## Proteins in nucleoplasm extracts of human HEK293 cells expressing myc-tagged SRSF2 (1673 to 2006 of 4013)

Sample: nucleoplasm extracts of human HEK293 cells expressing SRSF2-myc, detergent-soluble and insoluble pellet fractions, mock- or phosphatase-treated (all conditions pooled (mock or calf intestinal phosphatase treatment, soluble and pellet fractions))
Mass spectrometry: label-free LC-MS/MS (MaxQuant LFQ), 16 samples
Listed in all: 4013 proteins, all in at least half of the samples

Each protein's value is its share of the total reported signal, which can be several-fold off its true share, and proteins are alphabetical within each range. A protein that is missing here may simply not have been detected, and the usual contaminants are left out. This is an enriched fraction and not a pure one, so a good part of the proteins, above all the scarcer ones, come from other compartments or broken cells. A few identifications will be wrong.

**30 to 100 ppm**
AASS: known location: mitochondrion; ABT1: known location: nucleus and nucleolus; ACAD11: known location: peroxisome and mitochondrion; ACOT7: known location: cytoplasm and cytosol; ACOT9: known location: mitochondrion; ACTR5: known location: nucleus and cytoplasm; ACTR6: known location: cytoplasm and cytoskeleton; ADD2: known location: cytoplasm and cytoskeleton; ADNP: known location: nucleus and chromosome; ADSS2: known location: cytoplasm and mitochondrion; AGFG1: known location: nucleus and cytoplasmic vesicle; AIP: known location: cytoplasm; AK1: known location: cytoplasm; AKAP9: known location: Golgi and cytoplasm; ALDH3A2: known location: microsome membrane and endoplasmic reticulum; ALG8: known location: endoplasmic reticulum; ANK3: known location: cytoplasm and cytoskeleton; ANXA6: known location: cytoplasm and melanosome; AP1G1: known location: Golgi and cytoplasmic vesicle; AP2A1: known location: cell membrane and membrane; AP3B1: known location: cytoplasmic vesicle and clathrin-coated vesicle membrane; AP3D1: known location: cytoplasm and Golgi; ARHGEF7: known location: cell junction and focal adhesion; ARID3A: known location: nucleus and cytoplasm; ARID4B: known location: nucleus and cytoplasm.
ARL6IP1: known location: endomembrane system and endoplasmic reticulum; ARL6IP4: known location: nucleus and nucleolus; ARPC5L: known location: cytoplasm and cytoskeleton; ATP6AP1: known location: endoplasmic reticulum and cytoplasmic vesicle; ATP6V0A1: known location: cytoplasmic vesicle and clathrin-coated vesicle membrane; ATP6V1B2: known location: apical cell membrane and melanosome; ATP6V1E1: known location: apical cell membrane and cytoplasmic vesicle; BAG2; BCOR: known location: nucleus; BRD7: known location: nucleus and chromosome; CAST; CC2D1A: known location: cytoplasm and nucleus; CD59: known location: cell membrane and secreted; CD63: known location: cell membrane and lysosome; CDK1: known location: nucleus and cytoplasm; CDK2AP1: known location: nucleus and chromosome; CDKN2AIP: known location: nucleus and nucleoplasm; CELF1: known location: nucleus and cytoplasm; CFDP1: known location: chromosome and centromere; CHAMP1: known location: nucleus and chromosome; CHD7: known location: nucleus and nucleolus; CHDH: known location: mitochondrion; CIAPIN1: known location: cytoplasm and nucleus; CLIP1: known location: cytoplasm and cytoskeleton; CLPTM1L: known location: endoplasmic reticulum.
COPG1: known location: cytoplasm and Golgi; COQ9: known location: mitochondrion; CPSF4: known location: nucleus; CRAT: known location: endoplasmic reticulum and peroxisome; CSNK1A1: known location: cytoplasm and cytoskeleton; CTNNB1: known location: cytoplasm and nucleus; CTPS1: known location: cytoplasm and cytosol; CWC22: known location: nucleus; CYFIP1: known location: cytoplasm and perinuclear region; CYRIB: known location: membrane and mitochondrion; DBNL: known location: cytoplasm and cytoskeleton; DCAF7: known location: cytoplasm and nucleus; DCP1A: known location: cytoplasm and p-body; DDAH1; DDX41: known location: nucleus and cytoplasm; DEGS1: known location: mitochondrion and endoplasmic reticulum; DNAJB1: known location: cytoplasm and nucleus; DPYSL2: known location: cytoplasm and cytosol; DTYMK; DUF3456; DYNC1LI1: known location: cytoplasm and chromosome; E4F1: known location: nucleus and nucleoplasm; EARS2: known location: mitochondrion; EDC3: known location: cytoplasm and p-body; EHD1: known location: recycling endosome membrane and early endosome membrane.
EI24: known location: nucleus and cytoplasm; EIF4E2: known location: cytoplasm and p-body; EIF4G3; EMC1: known location: endoplasmic reticulum; EMC3: known location: endoplasmic reticulum; ENOPH1: known location: cytoplasm and nucleus; EP300: known location: cytoplasm and nucleus; EPB41: known location: cytoplasm and cytoskeleton; ESYT2: known location: cell membrane and endoplasmic reticulum; EXOC1: known location: midbody and midbody ring; FARSB: known location: cytoplasm; FHOD1: known location: cytoplasm and cytoskeleton; FKBP15: known location: cytoplasm and cell projection; FRG1: known location: nucleus and cajal body; FTSJ3: known location: nucleus and nucleolus; GALNT2: known location: Golgi and secreted; GAMT; GDI1: known location: cytoplasm and Golgi; GLRX3: known location: cytoplasm and cytosol; GMFB; GNPAT: known location: peroxisome; GOLIM4: known location: Golgi and endosome membrane; GPX4: known location: mitochondrion and cytoplasm; GSTM2: known location: cytoplasm; GSTM3: known location: cytoplasm.
GSTO1: known location: cytoplasm and cytosol; GTPBP10: known location: nucleus and nucleolus; HBS1L: known location: cytoplasm; HDGFL3: known location: nucleus; HEATR1: known location: nucleus and nucleolus; HEXIM1: known location: nucleus and cytoplasm; HIBADH: known location: mitochondrion; HIC2: known location: nucleus; HIRA: known location: nucleus and pml body; HLA-B: known location: cell membrane and endoplasmic reticulum; HOXB9: known location: nucleus; HSPA13: known location: microsome and endoplasmic reticulum; HTRA2: known location: mitochondrion and endoplasmic reticulum; IGF2R: known location: Golgi and endosome membrane; INIP: known location: nucleus; ISY1: known location: nucleus; ITGB1: known location: cell membrane and cell projection; KHDRBS3: known location: nucleus; KIF1A: known location: cytoplasm and cytoskeleton; KIF23: known location: nucleus and cytoplasm; KIF4A: known location: nucleus and cytoplasm; KMT2C: known location: nucleus; KNOP1: known location: nucleus and nucleolus; KPNA3: known location: cytoplasm and nucleus; KRR1: known location: nucleus and nucleolus.
LARP7: known location: nucleus and nucleoplasm; LRRC47; LSM12: known location: cytoplasm; LSM14A: known location: cytoplasm and p-body; LSM14B: known location: cytoplasm and cytoplasmic ribonucleoprotein granule; MAD1L1: known location: nucleus and chromosome; MAGT1: known location: cell membrane and endoplasmic reticulum; MED15: known location: cytoplasm and nucleus; MED19: known location: nucleus; MEN1: known location: nucleus; MEPCE: known location: nucleus; METAP2: known location: cytoplasm; METTL3: known location: nucleus and cytoplasm; MIA3: known location: endoplasmic reticulum; MIPEP: known location: mitochondrion; MLEC: known location: endoplasmic reticulum; MLLT1: known location: nucleus; MMTAG2; MOB4: known location: cytoplasm and perinuclear region; MRPL13: known location: mitochondrion; MRPL14: known location: mitochondrion; MRPL38: known location: mitochondrion; MRPL4: known location: mitochondrion; MRPL41: known location: mitochondrion; MRPL44: known location: mitochondrion.
MRPL50: known location: mitochondrion; MRPL52: known location: mitochondrion; MRPL54: known location: mitochondrion; MRPS10: known location: mitochondrion; MRPS17: known location: mitochondrion; MRPS18C: known location: mitochondrion; MRPS25: known location: mitochondrion; MTIF2: known location: mitochondrion; MYH9: known location: cytoplasm and cytoskeleton; NADK2: known location: mitochondrion; NANS; NCAPD2: known location: nucleus and cytoplasm; NCLN: known location: endoplasmic reticulum; NCOA6: known location: nucleus; NDUFAF7: known location: mitochondrion; NDUFV1: known location: mitochondrion; NEFM: known location: cytoplasm and cytoskeleton; NELFB: known location: nucleus; NFIA: known location: nucleus; NHERF1: known location: cytoplasm and apical cell membrane; NIF3L1: known location: cytoplasm and nucleus; NISCH: known location: cell membrane and cytoplasm; NME6; NOC2L: known location: nucleus and nucleoplasm; NOC3L: known location: nucleus and nucleolus.
NOP14: known location: nucleus and nucleolus; NOP9; NPLOC4: known location: cytoplasm and cytosol; NRF1: known location: nucleus; NSRP1: known location: nucleus; NSUN2: known location: nucleus and nucleolus; NSUN4: known location: mitochondrion; NUDT5: known location: nucleus; NUP37: known location: chromosome and centromere; NUP88: known location: nucleus and nuclear pore complex; OPA1: known location: mitochondrion; ORC4: known location: nucleus; OSBPL11: known location: late endosome membrane and Golgi; OTUD6B; OXSM: known location: mitochondrion; PAFAH1B1: known location: cytoplasm and cytoskeleton; PAFAH1B3: known location: cytoplasm; PARS2: known location: mitochondrion; PAXIP1: known location: nucleus and chromosome; PC: known location: mitochondrion; PCF11: known location: nucleus; PCK2: known location: mitochondrion; PDHX: known location: mitochondrion; PDK3: known location: mitochondrion; PEX14: known location: peroxisome.
PFAS: known location: cytoplasm; PFDN6; PGM1: known location: cytoplasm; PHLDB2: known location: cytoplasm and cell cortex; PIP4K2A: known location: cell membrane and nucleus; PIP5K1A: known location: cell membrane and cytoplasm; PITPNB: known location: Golgi and endoplasmic reticulum; PKNOX1: known location: nucleus; PLOD2: known location: rough endoplasmic reticulum membrane; PLS1: known location: cytoplasm and cell projection; PNKP: known location: nucleus and chromosome; POFUT1: known location: endoplasmic reticulum; POLA2: known location: nucleus; POLB: known location: nucleus and cytoplasm; POLD1: known location: nucleus; POLG: known location: mitochondrion; POLR1F: known location: nucleus and nucleolus; POLR2A: known location: nucleus and cytoplasm; PPIL2: known location: nucleus; PPM1G: known location: cytoplasm and membrane; PPP2R2A; PPT1: known location: lysosome and secreted; PREB: known location: endoplasmic reticulum and nucleus; PREPL: known location: cytoplasm and cytosol; PRKACA: known location: cytoplasm and cell membrane.
PSMB2: known location: cytoplasm and nucleus; PSMB3: known location: cytoplasm and nucleus; PSMB7: known location: cytoplasm and nucleus; PSMD12; PSMD8; PUM1: known location: cytoplasm and p-body; PUS1: known location: mitochondrion and nucleus; RAB11FIP1: known location: recycling endosome and cytoplasmic vesicle; RAB18: known location: endoplasmic reticulum and Golgi; RAB4A: known location: membrane and cytoplasm; RABL3; RACGAP1: known location: nucleus and cytoplasm; RADX: known location: chromosome; RAI14: known location: cytoplasm and cytoskeleton; RALA: known location: cell membrane and cleavage furrow; RBFOX2: known location: nucleus and cytoplasm; RBM15: known location: nucleus and nucleoplasm; RBM34: known location: nucleus and nucleolus; RBPJ: known location: nucleus and cytoplasm; RCOR1: known location: nucleus; RECQL: known location: nucleus; RFC1: known location: nucleus; RFC3: known location: nucleus; RFX1: known location: nucleus; RNF20: known location: nucleus.
RNH1: known location: cytoplasm and nucleus; RNPEP: known location: secreted; RPRD2; RPS26/RPS26P11: known location: cytoplasm and cytosol; RREB1: known location: nucleus; RSRC2; S100A13: known location: cytoplasm and secreted; SAFB2: known location: cytoplasm and nucleus; SAP130: known location: nucleus; SARS2: known location: mitochondrion; SART3: known location: nucleus and nucleoplasm; SCPEP1: known location: secreted; SDE2: known location: nucleus and cytoplasm; SEC63: known location: endoplasmic reticulum; SEPTIN8: known location: cytoplasm and cytoskeleton; SGTA: known location: cytoplasm and nucleus; SLC27A4: known location: endoplasmic reticulum; SLU7: known location: nucleus and cytoplasm; SLX4: known location: nucleus; SMARCD2: known location: nucleus; SNX2: known location: early endosome membrane and cell projection; SNX3: known location: early endosome and cytoplasmic vesicle; SNX9: known location: cytoplasmic vesicle membrane and cell membrane; SPAG5: known location: cytoplasm and cytoskeleton; SPECC1L: known location: cytoplasm and cytoskeleton.
SPIN1: known location: nucleus and nucleolus; SRPK1: known location: cytoplasm and nucleus; SSBP2: known location: nucleus; SSU72: known location: nucleus and cytoplasm; STK26: known location: cytoplasm and Golgi; STX5: known location: endoplasmic reticulum and Golgi; STXBP3: known location: cytoplasm and cytosol; SUDS3: known location: nucleus; SYNE2: known location: nucleus and sarcoplasmic reticulum membrane; TAF4: known location: nucleus; TAF5: known location: nucleus; TEX264: known location: endoplasmic reticulum and cytoplasmic vesicle; TFCP2: known location: nucleus; TFG: known location: endoplasmic reticulum; TFIP11: known location: cytoplasm and nucleus; TMED5: known location: endoplasmic reticulum and Golgi; TMEM165: known location: Golgi; TMEM214: known location: endoplasmic reticulum; TMOD3: known location: cytoplasm and cytoskeleton; TNPO3: known location: nucleus and cytoplasm; TOE1: known location: nucleus and nucleolus; TOMM20: known location: mitochondrion; TOPBP1: known location: nucleus and chromosome; TOR1AIP2: known location: endoplasmic reticulum and nucleus; TP53BP2: known location: cytoplasm and perinuclear region.
TSPAN6: known location: membrane; TSR1: known location: nucleus and nucleolus; TTC19: known location: mitochondrion; TTLL12: known location: cytoplasm and midbody; TUBA1C: known location: cytoplasm and cytoskeleton; TWF2: known location: cytoplasm and cytoskeleton; TXLNG: known location: nucleus and cytoplasm; TXNL1: known location: cytoplasm and nucleus; UBA2: known location: cytoplasm and nucleus; UBE2C; UBE2G2: known location: endoplasmic reticulum and lipid droplet; UBL5: known location: cytoplasm and nucleus; UFC1; URB1: known location: nucleus and nucleolus; USF2: known location: nucleus; VAMP7: known location: cytoplasmic vesicle and secretory vesicle membrane; VAT1: known location: cytoplasm and mitochondrion; VIRMA: known location: nucleus and nucleoplasm; VPS26A: known location: cytoplasm and endosome membrane; VPS39: known location: cytoplasm and lysosome; VPS45: known location: Golgi and endosome membrane; WAPL: known location: nucleus and chromosome; WDHD1: known location: nucleus and nucleoplasm; WDR75: known location: nucleus and nucleolus; WIZ: known location: nucleus.
WRAP53: known location: nucleus and cajal body; XAB2: known location: nucleus; XPO5: known location: nucleus and cytoplasm; YAP1: known location: cytoplasm and nucleus; YTHDF1: known location: cytoplasm and p-body; ZFHX4: known location: nucleus; ZIC2: known location: nucleus and cytoplasm; ZNF148: known location: nucleus; ZW10: known location: cytoplasm and endoplasmic reticulum.